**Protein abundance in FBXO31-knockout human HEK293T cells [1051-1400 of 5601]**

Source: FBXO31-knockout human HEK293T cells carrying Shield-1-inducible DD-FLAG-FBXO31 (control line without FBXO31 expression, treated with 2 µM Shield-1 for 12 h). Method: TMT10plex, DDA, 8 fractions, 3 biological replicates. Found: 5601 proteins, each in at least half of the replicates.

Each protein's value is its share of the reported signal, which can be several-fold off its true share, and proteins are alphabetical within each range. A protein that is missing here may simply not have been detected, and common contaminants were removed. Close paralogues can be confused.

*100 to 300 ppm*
AASS (Alpha-aminoadipic semialdehyde synthase, mitochondrial) [Q9UDR5]; ABCB7 (Iron-sulfur clusters transporter ABCB7, mitochondrial) [O75027]; ABCC4 (ATP-binding cassette sub-family C member 4) [O15439]; ACAA2 (3-ketoacyl-CoA thiolase, mitochondrial) [P42765]; ACAD9 (Complex I assembly factor ACAD9, mitochondrial) [Q9H845]; ACO1 (Cytoplasmic aconitate hydratase) [P21399]; ACTL6A (Actin-like protein 6A) [O96019]; ACTR1A (Alpha-centractin) [P61163]; ACTR2 (Actin-related protein 2) [P61160]; ADNP (Activity-dependent neuroprotector homeobox protein) [Q9H2P0]; AGPS (Alkyldihydroxyacetonephosphate synthase, peroxisomal) [O00116]; AIMP2 (Aminoacyl tRNA synthase complex-interacting multifunctional protein 2) [Q13155]; AKAP8L (A-kinase anchor protein 8-like) [Q9ULX6]; AKR1A1 (Aldo-keto reductase family 1 member A1) [P14550]; ALDH1B1 (Aldehyde dehydrogenase X, mitochondrial) [P30837]; ANLN (Anillin) [Q9NQW6]; ANXA11 (Annexin A11) [P50995]; AP1B1 (AP-1 complex subunit beta-1) [Q10567]; AP1G1 (AP-1 complex subunit gamma-1) [O43747]; AP1M1 (AP-1 complex subunit mu-1) [Q9BXS5]; AP2M1 (AP-2 complex subunit mu) [Q96CW1]; APRT (Adenine phosphoribosyltransferase) [P07741]; ARFIP1 (Arfaptin-1) [P53367]; ARGLU1 (Arginine and glutamate-rich protein 1) [Q9NWB6].
ARID1A (AT-rich interactive domain-containing protein 1A) [O14497]; ARMC6 (Armadillo repeat-containing protein 6) [Q6NXE6]; ASPH (Aspartyl/asparaginyl beta-hydroxylase) [Q12797]; ATP5PB (ATP synthase peripheral stalk subunit b, mitochondrial) [P24539]; ATXN10 (Ataxin-10) [Q9UBB4]; BAIAP2L1 (BAR/IMD domain-containing adapter protein 2-like 1) [Q9UHR4]; BICD2 (Protein bicaudal D homolog 2) [Q8TD16]; BLVRA (Biliverdin reductase A) [P53004]; BOP1 (Ribosome biogenesis protein BOP1) [Q14137]; BROX (BRO1 domain-containing protein BROX) [Q5VW32]; BUB1B (Mitotic checkpoint serine/threonine-protein kinase BUB1 beta) [O60566]; BYSL (Bystin) [Q13895]; C19orf53 (Leydig cell tumor 10 kDa protein homolog) [Q9UNZ5]; CAPN2 (Calpain-2 catalytic subunit) [P17655]; CAPZA1 (F-actin-capping protein subunit alpha-1) [P52907]; CARS1 (Cysteine--tRNA ligase, cytoplasmic) [P49589]; CAST (Calpastatin) [P20810]; CBS (Cystathionine beta-synthase) [P35520]; CCDC47 (PAT complex subunit CCDC47) [Q96A33]; CCDC6 (Coiled-coil domain-containing protein 6) [Q16204]; CDK2 (Cyclin-dependent kinase 2) [P24941]; CFAP298 (Cilia- and flagella-associated protein 298) [P57076]; CHAMP1 (Chromosome alignment-maintaining phosphoprotein 1) [Q96JM3]; CHERP (Calcium homeostasis endoplasmic reticulum protein) [Q8IWX8].
CHORDC1 (Cysteine and histidine-rich domain-containing protein 1) [Q9UHD1]; CIAPIN1 (Anamorsin) [Q6FI81]; CLPB (Mitochondrial disaggregase) [Q9H078]; CNDP2 (Cytosolic non-specific dipeptidase) [Q96KP4]; CNOT3 (CCR4-NOT transcription complex subunit 3) [O75175]; COPS3 (COP9 signalosome complex subunit 3) [Q9UNS2]; CORO1C (Coronin-1C) [Q9ULV4]; CPNE1 (Copine-1) [Q99829]; CPSF1 (Cleavage and polyadenylation specificity factor subunit 1) [Q10570]; CSK (Tyrosine-protein kinase CSK) [P41240]; CSTB (Cystatin-B) [P04080]; CTNNBL1 (Beta-catenin-like protein 1) [Q8WYA6]; CTNND1 (Catenin delta-1) [O60716]; CTSD (Cathepsin D) [P07339]; CUL3 (Cullin-3) [Q13618]; CUL5 (Cullin-5) [Q93034]; CUX1 (Homeobox protein cut-like 1) [P39880]; CYB5R3 (NADH-cytochrome b5 reductase 3) [P00387]; DAD1 (Dolichyl-diphosphooligosaccharide--protein glycosyltransferase subunit DAD1) [P61803]; DCXR (L-xylulose reductase) [Q7Z4W1]; DDX10 (Probable ATP-dependent RNA helicase DDX10) [Q13206]; DDX20 (Probable ATP-dependent RNA helicase DDX20) [Q9UHI6]; DDX47 (Probable ATP-dependent RNA helicase DDX47) [Q9H0S4]; DDX56 (Probable ATP-dependent RNA helicase DDX56) [Q9NY93].
DHX33 (ATP-dependent RNA helicase DHX33) [Q9H6R0]; DHX37 (Probable ATP-dependent RNA helicase DHX37) [Q8IY37]; DHX38 (Pre-mRNA-splicing factor ATP-dependent RNA helicase PRP16) [Q92620]; DHX57 (Putative ATP-dependent RNA helicase DHX57) [Q6P158]; DLAT (Dihydrolipoyllysine-residue acetyltransferase component of pyruvate dehydrogenase complex, mitochondrial) [P10515]; DLGAP5 (Disks large-associated protein 5) [Q15398]; DNAAF5 (Dynein axonemal assembly factor 5) [Q86Y56]; DNAJA2 (DnaJ homolog subfamily A member 2) [O60884]; DNAJB1 (DnaJ homolog subfamily B member 1) [P25685]; DNAJB11 (DnaJ homolog subfamily B member 11) [Q9UBS4]; DNAJC11 (DnaJ homolog subfamily C member 11) [Q9NVH1]; DNAJC3 (DnaJ homolog subfamily C member 3) [Q13217]; DOCK7 (Dedicator of cytokinesis protein 7) [Q96N67]; DYNC1I2 (Cytoplasmic dynein 1 intermediate chain 2) [Q13409]; DYNC2H1 (Cytoplasmic dynein 2 heavy chain 1) [Q8NCM8]; EDC4 (Enhancer of mRNA-decapping protein 4) [Q6P2E9]; EHMT1 (Histone-lysine N-methyltransferase EHMT1) [Q9H9B1]; EIF2B3 (Translation initiation factor eIF2B subunit gamma) [Q9NR50]; EIF3K (Eukaryotic translation initiation factor 3 subunit K) [Q9UBQ5]; ELAC2 (Zinc phosphodiesterase ELAC protein 2) [Q9BQ52]; EMD (Emerin) [P50402]; EPHX1 (Epoxide hydrolase 1) [P07099]; ERBIN (Erbin) [Q96RT1]; ERLIN2 (Erlin-2) [O94905].
ERO1A (ERO1-like protein alpha) [Q96HE7]; ESD (S-formylglutathione hydrolase) [P10768]; ESF1 (ESF1 homolog) [Q9H501]; EXOC2 (Exocyst complex component 2) [Q96KP1]; FAF1 (FAS-associated factor 1) [Q9UNN5]; FDFT1 (Squalene synthase) [P37268]; FLII (Protein flightless-1 homolog) [Q13045]; FLOT1 (Flotillin-1) [O75955]; FNBP1 (Formin-binding protein 1) [Q96RU3]; FXR1 (RNA-binding protein FXR1) [P51114]; GALNT2 (Polypeptide N-acetylgalactosaminyltransferase 2) [Q10471]; GATAD2A (Transcriptional repressor p66-alpha) [Q86YP4]; GDI1 (Rab GDP dissociation inhibitor alpha) [P31150]; GIPC1 (PDZ domain-containing protein GIPC1) [O14908]; GLOD4 (Glyoxalase domain-containing protein 4) [Q9HC38]; GNPDA1 (Glucosamine-6-phosphate deaminase 1) [P46926]; GOLM1 (Golgi membrane protein 1) [Q8NBJ4]; GPD2 (Glycerol-3-phosphate dehydrogenase, mitochondrial) [P43304]; GRIPAP1 (GRIP1-associated protein 1) [Q4V328]; GSTP1 (Glutathione S-transferase P) [P09211]; GTF2F2 (General transcription factor IIF subunit 2) [P13984]; GTPBP1 (GTP-binding protein 1) [O00178]; HADH (Hydroxyacyl-coenzyme A dehydrogenase, mitochondrial) [Q16836]; HAT1 (Histone acetyltransferase type B catalytic subunit) [O14929].
HLA-A (HLA class I histocompatibility antigen, A alpha chain) [P04439]; HMGCS1 (Hydroxymethylglutaryl-CoA synthase, cytoplasmic) [Q01581]; HNRNPA0 (Heterogeneous nuclear ribonucleoprotein A0) [Q13151]; HOOK1 (Protein Hook homolog 1) [Q9UJC3]; HOOK3 (Protein Hook homolog 3) [Q86VS8]; HPRT1 (Hypoxanthine-guanine phosphoribosyltransferase) [P00492]; HSD17B10 (3-hydroxyacyl-CoA dehydrogenase type-2) [Q99714]; HSPA14 (Heat shock 70 kDa protein 14) [Q0VDF9]; IDH3B (Isocitrate dehydrogenase [NAD] subunit beta, mitochondrial) [O43837]; IGF2BP2 (Insulin-like growth factor 2 mRNA-binding protein 2) [Q9Y6M1]; IPO11 (Importin-11) [Q9UI26]; IPO8 (Importin-8) [O15397]; IPO9 (Importin-9) [Q96P70]; IST1 (IST1 homolog) [P53990]; JUP (Junction plakoglobin) [P14923]; KIF15 (Kinesin-like protein KIF15) [Q9NS87]; KIF20B (Kinesin-like protein KIF20B) [Q96Q89]; KIF21A (Kinesin-like protein KIF21A) [Q7Z4S6]; KIF23 (Kinesin-like protein KIF23) [Q02241]; KIF2A (Kinesin-like protein KIF2A) [O00139]; KIFBP (KIF-binding protein) [Q96EK5]; KPNA1 (Importin subunit alpha-5) [P52294]; KPNA6 (Importin subunit alpha-7) [O60684]; KRR1 (KRR1 small subunit processome component homolog) [Q13601].
LARP4B (La-related protein 4B) [Q92615]; LIG1 (DNA ligase 1) [P18858]; LUC7L3 (Luc7-like protein 3) [O95232]; LUZP1 (Leucine zipper protein 1) [Q86V48]; MAP7D3 (MAP7 domain-containing protein 3) [Q8IWC1]; MAPK1 (Mitogen-activated protein kinase 1) [P28482]; MCMBP (Mini-chromosome maintenance complex-binding protein) [Q9BTE3]; ME1 (NADP-dependent malic enzyme) [P48163]; ME2 (NAD-dependent malic enzyme, mitochondrial) [P23368]; MIF (Macrophage migration inhibitory factor) [P14174]; MORF4L1 (Mortality factor 4-like protein 1) [Q9UBU8]; MPHOSPH10 (U3 small nucleolar ribonucleoprotein protein MPP10) [O00566]; MRPL45 (Large ribosomal subunit protein mL45) [Q9BRJ2]; MRPS27 (Small ribosomal subunit protein mS27) [Q92552]; MRPS31 (Small ribosomal subunit protein mS31) [Q92665]; MRPS5 (Small ribosomal subunit protein uS5m) [P82675]; MSH3 (DNA mismatch repair protein Msh3) [P20585]; MTA1 (Metastasis-associated protein MTA1) [Q13330]; MTAP (S-methyl-5'-thioadenosine phosphorylase) [Q13126]; MTPN (Myotrophin) [P58546]; MYH14 (Myosin-14) [Q7Z406]; NAA25 (N-alpha-acetyltransferase 25, NatB auxiliary subunit) [Q14CX7]; NAA50 (N-alpha-acetyltransferase 50) [Q9GZZ1]; NAMPT (Nicotinamide phosphoribosyltransferase) [P43490].
NANS (N-acetylneuraminate-9-phosphate synthase) [Q9NR45]; NCAPD3 (Condensin-2 complex subunit D3) [P42695]; NCBP1 (Nuclear cap-binding protein subunit 1) [Q09161]; NCOA5 (Nuclear receptor coactivator 5) [Q9HCD5]; NDC80 (Kinetochore protein NDC80 homolog) [O14777]; NDUFA4 (Cytochrome c oxidase subunit NDUFA4) [O00483]; NDUFA9 (NADH dehydrogenase [ubiquinone] 1 alpha subcomplex subunit 9, mitochondrial) [Q16795]; NDUFAF2 (NADH dehydrogenase [ubiquinone] 1 alpha subcomplex assembly factor 2) [Q8N183]; NDUFAF4 (NADH dehydrogenase [ubiquinone] 1 alpha subcomplex assembly factor 4) [Q9P032]; NEMF (Ribosome quality control complex subunit NEMF) [O60524]; NIFK (MKI67 FHA domain-interacting nucleolar phosphoprotein) [Q9BYG3]; NME2 (Nucleoside diphosphate kinase B) [P22392]; NMT1 (Glycylpeptide N-tetradecanoyltransferase 1) [P30419]; NOL6 (Nucleolar protein 6) [Q9H6R4]; NRDC (Nardilysin) [O43847]; NUP88 (Nuclear pore complex protein Nup88) [Q99567]; OGDH (2-oxoglutarate dehydrogenase complex component E1) [Q02218]; OSBPL8 (Oxysterol-binding protein-related protein 8) [Q9BZF1]; P3H1 (Prolyl 3-hydroxylase 1) [Q32P28]; PABPN1 (Polyadenylate-binding protein 2) [Q86U42]; PAFAH1B1 (Platelet-activating factor acetylhydrolase IB subunit beta) [P43034]; PAK1IP1 (p21-activated protein kinase-interacting protein 1) [Q9NWT1]; PALS2 (Protein PALS2) [Q9NZW5]; PDCD5 (Programmed cell death protein 5) [O14737].
PDHB (Pyruvate dehydrogenase E1 component subunit beta, mitochondrial) [P11177]; PDLIM1 (PDZ and LIM domain protein 1) [O00151]; PFDN2 (Prefoldin subunit 2) [Q9UHV9]; PGAM5 (Serine/threonine-protein phosphatase PGAM5, mitochondrial) [Q96HS1]; PGRMC1 (Membrane-associated progesterone receptor component 1) [O00264]; PHF3 (PHD finger protein 3) [Q92576]; PHF6 (PHD finger protein 6) [Q8IWS0]; PLAA (Phospholipase A-2-activating protein) [Q9Y263]; PLOD1 (Procollagen-lysine,2-oxoglutarate 5-dioxygenase 1) [Q02809]; PLRG1 (Pleiotropic regulator 1) [O43660]; PLS1 (Plastin-1) [Q14651]; PM20D2 (Xaa-Arg dipeptidase) [Q8IYS1]; PMM2 (Phosphomannomutase 2) [O15305]; PNP (Purine nucleoside phosphorylase) [P00491]; POGLUT2 (Protein O-glucosyltransferase 2) [Q6UW63]; POGZ (Pogo transposable element with ZNF domain) [Q7Z3K3]; POLD1 (DNA polymerase delta catalytic subunit) [P28340]; PPIL4 (Peptidyl-prolyl cis-trans isomerase-like 4) [Q8WUA2]; PPM1G (Protein phosphatase 1G) [O15355]; PPP1R7 (Protein phosphatase 1 regulatory subunit 7) [Q15435]; PPP4R3A (Serine/threonine-protein phosphatase 4 regulatory subunit 3A) [Q6IN85]; PREP (Prolyl endopeptidase) [P48147]; PRIM2 (DNA primase large subunit) [P49643]; PRKAA1 (5'-AMP-activated protein kinase catalytic subunit alpha-1) [Q13131].
PRKAR2A (cAMP-dependent protein kinase type II-alpha regulatory subunit) [P13861]; PRP4K (Serine/threonine-protein kinase PRP4 homolog) [Q13523]; PRRC2B (Protein PRRC2B) [Q5JSZ5]; PSMB1 (Proteasome subunit beta type-1) [P20618]; PSMB4 (Proteasome subunit beta type-4) [P28070]; PSMD14 (26S proteasome non-ATPase regulatory subunit 14) [O00487]; PSMD7 (26S proteasome non-ATPase regulatory subunit 7) [P51665]; PSMD8 (26S proteasome non-ATPase regulatory subunit 8) [P48556]; PSME2 (Proteasome activator complex subunit 2) [Q9UL46]; PSME3IP1 (PSME3-interacting protein) [Q9GZU8]; PTCD3 (Small ribosomal subunit protein mS39) [Q96EY7]; PUS1 (Pseudouridylate synthase 1 homolog) [Q9Y606]; PUS7 (Pseudouridylate synthase 7 homolog) [Q96PZ0]; PWP2 (Periodic tryptophan protein 2 homolog) [Q15269]; RAB14 (Ras-related protein Rab-14) [P61106]; RAB5A (Ras-related protein Rab-5A) [P20339]; RAP1A (Ras-related protein Rap-1A) [P62834]; RB1 (Retinoblastoma-associated protein) [P06400]; RBM17 (Splicing factor 45) [Q96I25]; RBM6 (RNA-binding protein 6) [P78332]; RFC4 (Replication factor C subunit 4) [P35249]; RIOK1 (Serine/threonine-protein kinase RIO1) [Q9BRS2]; RNASEH2B (Ribonuclease H2 subunit B) [Q5TBB1]; RNPEP (Aminopeptidase B) [Q9H4A4].
RO60 (RNA-binding protein RO60) [P10155]; RPL14 (Large ribosomal subunit protein eL14) [P50914]; RPL18A (Large ribosomal subunit protein eL20) [Q02543]; RPL22 (Large ribosomal subunit protein eL22) [P35268]; RPL29 (Large ribosomal subunit protein eL29) [P47914]; RPL37 (Large ribosomal subunit protein eL37) [P61927]; RPL38 (Large ribosomal subunit protein eL38) [P63173]; RPS14 (Small ribosomal subunit protein uS11) [P62263]; RPS17 (Small ribosomal subunit protein eS17) [P08708]; RPS21 (Small ribosomal subunit protein eS21) [P63220]; RPS23 (Small ribosomal subunit protein uS12) [P62266]; RPS26 (Small ribosomal subunit protein eS26) [P62854]; RRM2 (Ribonucleoside-diphosphate reductase subunit M2) [P31350]; RRP15 (RRP15-like protein) [Q9Y3B9]; RTF1 (RNA polymerase-associated protein RTF1 homolog) [Q92541]; SAR1A (Small COPII coat GTPase SAR1A) [Q9NR31]; SCAF11 (Protein SCAF11) [Q99590]; SCRIB (Protein scribble homolog) [Q14160]; SDHA (Succinate dehydrogenase [ubiquinone] flavoprotein subunit, mitochondrial) [P31040]; SDHB (Succinate dehydrogenase [ubiquinone] iron-sulfur subunit, mitochondrial) [P21912]; SEC61A1 (Protein transport protein Sec61 subunit alpha isoform 1) [P61619]; SF1 (Splicing factor 1) [Q15637]; SF3A2 (Splicing factor 3A subunit 2) [Q15428]; SFSWAP (Splicing factor, suppressor of white-apricot homolog) [Q12872].
SFXN1 (Sideroflexin-1) [Q9H9B4]; SH3GLB1 (Endophilin-B1) [Q9Y371]; SHTN1 (Shootin-1) [A0MZ66]; SKIC2 (Superkiller complex protein 2) [Q15477]; SLC12A2 (Solute carrier family 12 member 2) [P55011]; SLC16A1 (Monocarboxylate transporter 1) [P53985]; SLC25A24 (Mitochondrial adenyl nucleotide antiporter SLC25A24) [Q6NUK1]; SLC3A2 (Amino acid transporter heavy chain SLC3A2) [P08195]; SLFN11 (Schlafen family member 11) [Q7Z7L1]; SMARCE1 (SWI/SNF-related matrix-associated actin-dependent regulator of chromatin subfamily E member 1) [Q969G3]; SPTBN2 (Spectrin beta chain, non-erythrocytic 2) [O15020]; SRM (Spermidine synthase) [P19623]; SRP9 (Signal recognition particle 9 kDa protein) [P49458]; SRSF10 (Serine/arginine-rich splicing factor 10) [O75494]; SRSF2 (Serine/arginine-rich splicing factor 2) [Q01130]; SRSF7 (Serine/arginine-rich splicing factor 7) [Q16629]; SSBP1 (Single-stranded DNA-binding protein, mitochondrial) [Q04837]; STAT1 (Signal transducer and activator of transcription 1-alpha/beta) [P42224]; STOML2 (Stomatin-like protein 2, mitochondrial) [Q9UJZ1]; STRBP (Spermatid perinuclear RNA-binding protein) [Q96SI9]; SUGP2 (SURP and G-patch domain-containing protein 2) [Q8IX01]; SYNE2 (Nesprin-2) [Q8WXH0]; TARDBP (TAR DNA-binding protein 43) [Q13148]; TBC1D15 (TBC1 domain family member 15) [Q8TC07].
TBCA (Tubulin-specific chaperone A) [O75347]; TBCD (Tubulin-specific chaperone D) [Q9BTW9]; TBL3 (Transducin beta-like protein 3) [Q12788]; TBRG4 (FAST kinase domain-containing protein 4) [Q969Z0]; TCAF1 (TRPM8 channel-associated factor 1) [Q9Y4C2]; TELO2 (Telomere length regulation protein TEL2 homolog) [Q9Y4R8]; TEX10 (Testis-expressed protein 10) [Q9NXF1]; TFG (Protein TFG) [Q92734]; THOC1 (THO complex subunit 1) [Q96FV9]; THOP1 (Thimet oligopeptidase) [P52888]; THUMPD1 (THUMP domain-containing protein 1) [Q9NXG2]; TIAL1 (Nucleolysin TIAR) [Q01085]; TIMM50 (Mitochondrial import inner membrane translocase subunit TIM50) [Q3ZCQ8]; TJP2 (Tight junction protein 2) [Q9UDY2]; TMA7 (Translation machinery-associated protein 7) [Q9Y2S6]; TMEM214 (Transmembrane protein 214) [Q6NUQ4]; TMOD3 (Tropomodulin-3) [Q9NYL9]; TMX1 (Thioredoxin-related transmembrane protein 1) [Q9H3N1]; TPM3 (Tropomyosin alpha-3 chain) [P06753]; TRA2B (Transformer-2 protein homolog beta) [P62995]; TRIP12 (E3 ubiquitin-protein ligase TRIP12) [Q14669]; TRMT1 (tRNA (guanine(26)-N(2))-dimethyltransferase) [Q9NXH9]; TRMT6 (tRNA (adenine(58)-N(1))-methyltransferase non-catalytic subunit TRM6) [Q9UJA5]; TTC1 (Tetratricopeptide repeat protein 1) [Q99614].
TTF2 (Transcription termination factor 2) [Q9UNY4]; TTK (Dual specificity protein kinase TTK) [P33981]; TTLL12 (Tubulin--tyrosine ligase-like protein 12) [Q14166]; TUBG1 (Tubulin gamma-1 chain) [P23258]; TWF1 (Twinfilin-1) [Q12792]; TXNL1 (Thioredoxin-like protein 1) [O43396]; TYMS (Thymidylate synthase) [P04818]; UAP1 (UDP-N-acetylhexosamine pyrophosphorylase) [Q16222]; UBE2L3 (Ubiquitin-conjugating enzyme E2 L3) [P68036]; UBE2M (NEDD8-conjugating enzyme Ubc12) [P61081]; UBE2V2 (Ubiquitin-conjugating enzyme E2 variant 2) [Q15819]; UGP2 (UTP--glucose-1-phosphate uridylyltransferase) [Q16851]; URB1 (Nucleolar pre-ribosomal-associated protein 1) [O60287]; USP10 (Ubiquitin carboxyl-terminal hydrolase 10) [Q14694]; USP15 (Ubiquitin carboxyl-terminal hydrolase 15) [Q9Y4E8]; USP16 (Ubiquitin carboxyl-terminal hydrolase 16) [Q9Y5T5]; USP24 (Ubiquitin carboxyl-terminal hydrolase 24) [Q9UPU5]; USP39 (Ubiquitin carboxyl-terminal hydrolase 39) [Q53GS9]; UTP18 (U3 small nucleolar RNA-associated protein 18 homolog) [Q9Y5J1]; UTP4 (U3 small nucleolar RNA-associated protein 4 homolog) [Q969X6]; UTP6 (U3 small nucleolar RNA-associated protein 6 homolog) [Q9NYH9]; VAPA (Vesicle-associated membrane protein-associated protein A) [Q9P0L0]; VAPB (Vesicle-associated membrane protein-associated protein B/C) [O95292]; VDAC3 (Non-selective voltage-gated ion channel VDAC3) [Q9Y277].
VPS45 (Vacuolar protein sorting-associated protein 45) [Q9NRW7]; WDR3 (WD repeat-containing protein 3) [Q9UNX4]; WDR44 (WD repeat-containing protein 44) [Q5JSH3]; WDR70 (WD repeat-containing protein 70) [Q9NW82]; WDR82 (WD repeat-containing protein 82) [Q6UXN9]; XPOT (Exportin-T) [O43592]; YARS2 (Tyrosine--tRNA ligase, mitochondrial) [Q9Y2Z4]; YTHDC1 (YTH domain-containing protein 1) [Q96MU7]; YWHAB (14-3-3 protein beta/alpha) [P31946]; YWHAQ (14-3-3 protein theta) [P27348]; ZMPSTE24 (CAAX prenyl protease 1 homolog) [O75844]; ZNF326 (DBIRD complex subunit ZNF326) [Q5BKZ1]; ZNF598 (E3 ubiquitin-protein ligase ZNF598) [Q86UK7]; ZW10 (Centromere/kinetochore protein zw10 homolog) [O43264].